== gfi-1 GEI-4 (Four) Interacting protein in Caenorhabditis elegans ==

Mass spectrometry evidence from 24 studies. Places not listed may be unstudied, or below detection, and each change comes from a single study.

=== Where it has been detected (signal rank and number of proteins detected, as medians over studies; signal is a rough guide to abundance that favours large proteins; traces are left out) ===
* young adult [no. 240 of 4900 (3 studies, 140 to 260)]
* L4 larva [no. 150 of 1700 (1 study)]
* whole body [no. 280 of 4900 (6 studies, 87 to 800)]
* larva [no. 320 of 3300 (1 study)]
* adult worm [no. 290 of 2100 (1 study)]
* whole animal [no. 490 of 4700 (4 studies, 120 to 540)]
* whole organism [no. 570 of 4500 (4 studies, 470 to 940)]
* intestine [no. 620 of 2100 (1 study)]
* dauer larva [no. 1200 of 3100 (1 study)]

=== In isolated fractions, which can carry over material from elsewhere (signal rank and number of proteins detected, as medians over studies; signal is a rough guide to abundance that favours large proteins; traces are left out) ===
* larva, soluble fraction [no. 84 of 790 (1 study)]
* whole-animal lysate, insoluble fraction [no. 550 of 2700 (1 study)]
* whole-animal lysate, soluble fraction [no. 950 of 4000 (1 study)]

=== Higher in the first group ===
* single whole aged Caenorhabditis elegans worms; mobility class C vs mobility class A: 1.7-fold (n=10)
* single whole aged Caenorhabditis elegans worms; mobility class C vs mobility class B: 1.6-fold (n=10)
* whole daf-2(e1370) mutant Caenorhabditis elegans larvae; L3 larvae (exiting dauer) vs dauer larvae: 4.7-fold (n=3)

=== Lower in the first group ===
* single whole adult Caenorhabditis elegans worms; adult day 10 vs adult day 1: 2-fold (n=10)
* whole L1 larvae of Caenorhabditis elegans (wild type N2); UV-B (60 mJ/cm2, 6 h) vs mock treatment: 1.5-fold (n=5)
* whole L1 larvae of Caenorhabditis elegans lin-52(n771) mutants; UV-B (60 mJ/cm2, 6 h) vs mock treatment: 1.7-fold (n=5)
* whole Caenorhabditis elegans worms; ufd-3 mutant vs wild type: 1.9-fold (n=3)
* insoluble fraction of lysate from non-synchronized hsp-17 deletion Caenorhabditis elegans heated at 37 °C; added Sip1 vs no added chaperone: 2.1-fold (n=4)
* whole adult C. elegans worms; day 5 vs day 1 of adulthood, wild type: 2.1-fold (n=4)
* whole adult C. elegans worms; daf-2(e1370) vs wild type, both at day 15 of adulthood: 2.2-fold (n=4)
* 1-day-old adult Caenorhabditis elegans wild-type worms; cisplatin (300 ug/ml, 6 h) vs untreated: 1.4-fold (n=4)

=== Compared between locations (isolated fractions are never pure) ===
* Caenorhabditis elegans; gonad vs intestine, single-worm tissue: quantified only in intestine, 1 worm (n=6)
* Caenorhabditis elegans; gonad vs intestine, tissue pooled from five worms: quantified only in intestine, 5 worms (n=4)
* Caenorhabditis elegans; gonad vs intestine: quantified only in intestine (n=3)